Title: Rhizobium favelukesii galM, Aldose 1-epimerase

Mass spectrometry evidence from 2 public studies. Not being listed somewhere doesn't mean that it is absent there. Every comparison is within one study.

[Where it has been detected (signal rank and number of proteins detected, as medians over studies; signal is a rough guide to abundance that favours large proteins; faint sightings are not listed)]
* cultured cells [no. 200 of 3300 (1 study)]

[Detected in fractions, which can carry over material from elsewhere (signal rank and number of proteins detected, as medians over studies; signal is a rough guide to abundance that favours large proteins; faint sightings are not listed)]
* cultured cells, cytosol [no. 250 of 1800 (1 study)]
* cultured cells, culture medium [no. 290 of 1000 (1 study)]
* cultured cells, membranes [no. 620 of 2800 (1 study)]